**NOL6 – Nucleolar protein 6 in Bos taurus [A5PJU0]**

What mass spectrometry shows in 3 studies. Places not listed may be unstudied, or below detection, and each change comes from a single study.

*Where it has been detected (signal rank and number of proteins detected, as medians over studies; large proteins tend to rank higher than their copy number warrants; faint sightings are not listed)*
* MDBK cells [no. 990 of 3100 (1 study)]
* MDBK cells (Bos taurus with Caprine alphaherpesvirus 1) [no. 1000 of 3100 (1 study)]
* myoblasts [no. 1700 of 4800 (1 study)]
* granulosa cells [no. 2800 of 4100 (1 study)]

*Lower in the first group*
* primary bovine myoblast lines derived from skeletal muscle and expanded in culture | conventional differentiation medium vs undifferentiated myoblasts in myoblast medium | 2.8× (n=2)